**Sus scrofa XP_020922751.1, coatomer subunit zeta-2**

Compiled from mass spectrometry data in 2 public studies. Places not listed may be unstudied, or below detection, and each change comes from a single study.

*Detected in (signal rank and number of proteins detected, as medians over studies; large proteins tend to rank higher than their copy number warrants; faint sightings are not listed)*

- mandibular alveolar bone; no. 260 of 400 (1 study)
- muscle satellite cells; no. 1700 of 2700 (1 study)

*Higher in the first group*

- differentiated vs proliferating, DMD [satellite cells isolated from skeletal muscle of 3-day-old pigs and expanded in culture]: 1.5× (n=4)